Title: CTNND1 Catenin delta 1 in Equus caballus

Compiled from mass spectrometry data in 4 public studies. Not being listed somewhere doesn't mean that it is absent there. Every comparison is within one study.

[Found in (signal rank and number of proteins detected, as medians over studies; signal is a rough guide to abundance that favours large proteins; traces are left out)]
- myofibroblasts | #250 of 3200 (1 study)
- endometrium | #520 of 2000 (1 study)
- left atrium | #1300 of 4500 (1 study)
- right atrium | #1400 of 4800 (1 study)
- right ventricle | #1400 of 4600 (1 study)
- deep digital flexor tendon | #1400 of 3900 (1 study)
- left ventricle | #1600 of 4500 (1 study)
- common digital extensor tendon | #1500 of 3800 (1 study)
- superficial digital flexor tendon | #1700 of 4600 (1 study)